**Trypanosoma cruzi Tc00.1047053507951.160, Uncharacterized protein**

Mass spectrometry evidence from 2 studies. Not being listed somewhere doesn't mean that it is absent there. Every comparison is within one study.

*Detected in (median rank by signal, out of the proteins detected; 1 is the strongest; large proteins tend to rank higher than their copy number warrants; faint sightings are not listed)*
* epimastigotes: rank 320 of 7500 (1 study)
* amastigotes: rank 490 of 4700 (1 study)
* trypomastigotes: rank 480 of 3400 (1 study)

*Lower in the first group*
* Trypanosoma cruzi Sylvio X10 amastigotes purified from infected H9-C2 cardiomyocyte cultures vs Trypanosoma cruzi Sylvio X10 epimastigotes from axenic culture; amastigotes vs epimastigotes: 2.6x (n=4)
* Trypanosoma cruzi Sylvio X10 cell culture-derived trypomastigotes from infected H9-C2 cardiomyocyte cultures vs Trypanosoma cruzi Sylvio X10 epimastigotes from axenic culture; cell-derived trypomastigotes vs epimastigotes: 1.8x (n=4)